## CBX1 Chromobox 1 in Equus caballus

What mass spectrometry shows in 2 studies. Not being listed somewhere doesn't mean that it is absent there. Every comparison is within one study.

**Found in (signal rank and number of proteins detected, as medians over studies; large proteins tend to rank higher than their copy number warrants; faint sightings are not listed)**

* myofibroblasts; rank 1500 of 3200 (1 study)
* superficial digital flexor tendon; rank 1900 of 4600 (1 study)
* deep digital flexor tendon; rank 2200 of 3900 (1 study)
* common digital extensor tendon; rank 2200 of 3800 (1 study)